## CAR 14:0;O

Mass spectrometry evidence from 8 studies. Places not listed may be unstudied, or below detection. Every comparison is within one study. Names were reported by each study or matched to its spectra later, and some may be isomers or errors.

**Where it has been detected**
- cerebral cortex (Mus musculus) [2 studies]
- blood serum (Homo sapiens) [1 study]
- blood plasma (Homo sapiens) [1 study]
- epididymal adipose tissue (Mus musculus) [1 study]
- liver (Mus musculus) [1 study]
- skeletal muscle (Mus musculus) [1 study]
- blood serum (Mus musculus) [1 study]
- feces (Mus musculus) [1 study]
- blood serum (Rattus norvegicus) [1 study]

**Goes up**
- immediately after race walk vs before race walk, in serum of male student race-walking athletes: 2× (n=19)
- grain-based chow vs low-fiber purified diet, both with anti-PD-1, in feces of female C57BL/6J mice bearing subcutaneous tumors: 2.4× (n=6)

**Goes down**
- parental P. vranovensis exposure vs parental E. coli HB101, in embryos of Caenorhabditis elegans: 5× (n=2)
- aged (112 weeks) vs young (8 weeks), in femoral muscle of male C57BL/6J mice: 1.7× (n=5)